## 33 kDa chaperonin (hslO), Proteus mirabilis

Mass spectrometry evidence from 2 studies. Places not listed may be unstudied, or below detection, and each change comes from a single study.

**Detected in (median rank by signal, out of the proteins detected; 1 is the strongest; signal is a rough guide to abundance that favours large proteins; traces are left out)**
- biofilm (Proteus mirabilis with Escherichia coli with Enterococcus faecalis) [no. 1000 of 5700 (1 study)]
- biofilm (Proteus mirabilis with Escherichia coli) [no. 1100 of 5300 (1 study)]
- biofilm (Proteus mirabilis with Enterococcus faecalis) [no. 1100 of 5000 (1 study)]
- cultured cells [no. 660 of 1700 (1 study)]